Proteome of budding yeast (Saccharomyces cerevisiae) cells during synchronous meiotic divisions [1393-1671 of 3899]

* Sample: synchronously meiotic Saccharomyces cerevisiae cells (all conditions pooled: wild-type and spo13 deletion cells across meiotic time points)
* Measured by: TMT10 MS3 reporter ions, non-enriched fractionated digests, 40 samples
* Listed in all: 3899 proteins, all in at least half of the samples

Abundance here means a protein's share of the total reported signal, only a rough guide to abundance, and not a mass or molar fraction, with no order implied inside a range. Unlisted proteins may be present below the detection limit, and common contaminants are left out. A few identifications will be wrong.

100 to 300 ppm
* ABD1
* AIM23
* AIM29
* ARC35
* ARX1
* ASF1
* ATG21
* BUD6
* CNS1
* COQ1
* COQ5
* COX11
* CTT1
* ECM21
* ELP2
* EUG1
* FIN1
* GID7
* GNA1
* GRE2
* GYP7
* HED1
* HMT1
* MDL2
* MHR1
* MIC27
* MPO1
* MRPL11
* MRPL6
* MYO3
* NSR1
* NUP82
* PUP3
* RHO2
* RPP2A
* RUP1
* SCJ1
* SGT1
* SHP1
* SMC5
* SRC1
* SSO1
* STB3
* TAF5
* TGL3
* TYR1
* UBP1
* VAC14
* VPS5
* YAR1
* YDR061W
* YFH7
* YOR131C
* YSC83

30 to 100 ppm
* ABZ1
* ADP1
* AGE2
* AIM18
* ALE1
* ALG11
* APS1
* ARF2
* ARG3
* ARP8
* ATG20
* ATG42
* ATO2
* BLM10
* BNA3
* BNA5
* BUL1
* CAB4
* CAF16
* CBF5
* CBR1
* CCC1
* CDC36
* CDC42
* CEG1
* CIR2
* CKA2
* CKB2
* CKS1
* CLD1
* COA1
* COX19
* COX7
* CPT1
* CRH1
* CSL4
* CTR9
* CYC8
* DBP9
* DOM34
* DPB4
* DSL1
* DUS3
* EAP1
* EBP2
* EFR3
* EHT1
* ELO2
* EMC10
* EMG1
* EMP47
* ERB1
* ERG28
* ERV29
* ETT1
* FAP1
* FAP7
* FMC1
* FYV10
* GAR1
* GAS3
* GCD1
* GID8
* GIS1
* GND2
* GPI17
* GPP1
* GTS1
* HAS1
* HAT1
* HAT2
* HSF1
* HSP150
* HTZ1
* IAH1
* IES4
* IGO1
* INP53
* IRC21
* ISN1
* KTR1
* KTR3
* LCB1
* LDS2
* LIP5
* LOC1
* LSG1
* LSM12
* MAG1
* MAM3
* MAP1
* MCD4
* MEF2
* MET12
* MET13
* MEX67
* MFT1
* MIC12
* MOT1
* MOT2
* MRP13
* MRP2
* MRP4
* MRPL15
* MRPL19
* MRPL20
* MRPL22
* MRPL38
* MRPL4
* MRPL7
* MRPL9
* MRPS12
* MRPS16
* MRPS9
* MRS4
* MRX9
* MSP1
* MXR2
* NAB6
* NAS6
* NCE102
* NCR1
* NEO1
* NHP2
* NOC2
* NOP12
* NOP14
* NPC2
* NPY1
* NUP1
* NUP133
* NVJ2
* OPI10
* OTU2
* PAM17
* PAP1
* PBA1
* PBP2
* PET191
* PGC1
* PIB1
* PIR5
* POL12
* POM33
* POS5
* PPH22
* PRP45
* PTC2
* PUS1
* PUS4
* PWP1
* PXP1
* RBD2
* RBK1
* RFA2
* RGD1
* RHO3
* RNH70
* RPB8
* RPC19
* RPD3
* RPO31
* RPS26B
* RRB1
* RRP15
* RSC9
* RSM19
* RSM25
* RTT103
* SCM4
* SCO1
* SDH7
* SEC12
* SEC16
* SGM1
* SGN1
* SGV1
* SHR3
* SHS1
* SIP2
* SIT4
* SLM1
* SLZ1
* SMM1
* SNF4
* SOP4
* SPC2
* SPC3
* SPO74
* SPS18
* SRP101
* SRP72
* SUI3
* SVF1
* SWI3
* TAF7
* TAP42
* TIP41
* TMA10
* TOH1
* TPA1
* UBA4
* UBR2
* UME1
* URH1
* VID22
* VID27
* VMA7
* YAK1
* YAP1
* YCH1
* YDR391C
* YDR476C
* YER010C
* YER170W
* YGR111W
* YHR045W
* YKL033W-A
* YLL032C
* YMC1
* YMR074C
* YNL194C
* YOR338W
* YPL109C
* YRA2